Arabidopsis thaliana PCP1 WD repeat protein

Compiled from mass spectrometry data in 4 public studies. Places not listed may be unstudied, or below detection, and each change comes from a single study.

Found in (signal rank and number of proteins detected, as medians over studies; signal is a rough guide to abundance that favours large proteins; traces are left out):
• mature pollen — #1300 of 3700 (1 study)
• whole plant — #2200 of 10000 (1 study)

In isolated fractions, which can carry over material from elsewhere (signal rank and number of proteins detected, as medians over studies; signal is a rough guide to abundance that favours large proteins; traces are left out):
• cell suspension culture, soluble fraction — #910 of 6000 (1 study)

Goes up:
• seeds of Arabidopsis thaliana accession Col-0; imbibed (48 h) vs after-ripened seeds, monosomal fraction: 6.6× (n=3)

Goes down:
• seeds of Arabidopsis thaliana accession Cvi-0 vs seeds of Arabidopsis thaliana accession Col-0; Cvi-0 vs Col-0, imbibed seeds, monosomal fraction: 4.3× (n=3)